**At1g31830 (Probable polyamine transporter At1g31830) in Arabidopsis thaliana**

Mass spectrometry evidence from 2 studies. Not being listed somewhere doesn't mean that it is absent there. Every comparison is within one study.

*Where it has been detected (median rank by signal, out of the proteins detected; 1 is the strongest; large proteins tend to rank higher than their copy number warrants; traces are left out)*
seed [#2400 of 7800 (1 study)]

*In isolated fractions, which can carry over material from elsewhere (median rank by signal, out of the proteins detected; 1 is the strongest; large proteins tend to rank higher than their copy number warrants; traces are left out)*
seed, polysomes [#1300 of 5300 (1 study)]

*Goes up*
Cvi-0 vs Col-0, imbibed seeds, polysomal fraction [seeds of Arabidopsis thaliana accession Cvi-0 vs seeds of Arabidopsis thaliana accession Col-0]: 2.9× (n=3)

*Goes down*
imbibed (48 h) vs freshly harvested seeds, polysomal fraction [seeds of Arabidopsis thaliana accession Col-0]: 6.2× (n=3)